RCC2 (Regulator of chromosome condensation 2), Chlorocebus sabaeus

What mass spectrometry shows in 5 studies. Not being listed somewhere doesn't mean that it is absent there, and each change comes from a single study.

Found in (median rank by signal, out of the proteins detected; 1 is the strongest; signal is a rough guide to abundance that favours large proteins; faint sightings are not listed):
• COS-7 cells [rank 700 of 7900 (1 study)]
• Vero E6 cells [rank 790 of 5100 (2 studies, 580 to 1000)]
• Vero E6 cells (Chlorocebus sabaeus with Severe acute respiratory syndrome coronavirus 2) [rank 780 of 4300 (4 studies, 600 to 1200)]